Title: Danio rerio cAMP-dependent protein kinase type II-alpha regulatory subunit (prkar2aa) [A9C3T0]

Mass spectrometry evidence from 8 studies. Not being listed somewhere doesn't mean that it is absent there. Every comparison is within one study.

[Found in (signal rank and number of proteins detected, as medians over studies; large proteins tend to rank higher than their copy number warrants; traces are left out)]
- endothelial cells: rank 130 of 2000 (1 study)
- ventricle: rank 810 of 5000 (1 study)
- atrium: rank 840 of 5300 (1 study)
- eye: rank 660 of 2700 (1 study)
- embryo: rank 1200 of 3800 (1 study)
- sperm: rank 1400 of 4700 (1 study)
- larval trunk: rank 1800 of 5700 (1 study)
- liver: rank 2300 of 5200 (1 study)
- PAC2 cells: rank 2800 of 6400 (1 study)

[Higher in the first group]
- day 28 (late stationary phase) vs day 4 (early exponential phase) [zebrafish PAC2 embryonic cell line cultured cells]: 1.8× (n=3)
- day 18 (early stationary phase) vs day 7 (mid-exponential phase) [zebrafish PAC2 embryonic cell line cultured cells]: 1.7× (n=3)